# Sus scrofa Interferon induced protein 35 (IFI35) [I3LGI4]

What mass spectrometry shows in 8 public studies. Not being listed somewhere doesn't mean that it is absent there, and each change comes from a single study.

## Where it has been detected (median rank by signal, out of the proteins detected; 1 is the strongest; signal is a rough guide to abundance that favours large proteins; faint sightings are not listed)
- pancreatic ductal organoids; #1800 of 8300 (1 study)
- liver; #2400 of 5600 (1 study)
- lung; #2600 of 6100 (1 study)
- stomach pylorus; #2000 of 3000 (1 study)
- duodenum; #2200 of 3500 (1 study)
- endometrium; #2600 of 5100 (1 study)
- pancreas; #3500 of 6900 (1 study)
- lung; #3100 of 4600 (1 study)
- anterior pituitary cells; #4400 of 6400 (1 study)